## Macaca fascicularis SH3GL1, SH3 domain containing GRB2 like 1, endophilin A2 [A0A7N9CDV7]

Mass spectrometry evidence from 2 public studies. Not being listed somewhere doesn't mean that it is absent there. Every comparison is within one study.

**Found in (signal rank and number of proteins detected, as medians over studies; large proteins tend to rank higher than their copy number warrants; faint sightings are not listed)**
  cerebral cortex [#1500 of 5300 (1 study)]
  spinal cord [#1700 of 5200 (1 study)]

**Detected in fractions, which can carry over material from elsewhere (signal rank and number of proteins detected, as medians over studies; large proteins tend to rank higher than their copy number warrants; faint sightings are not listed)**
  cerebral cortex, synaptosomes [#440 of 7900 (1 study)]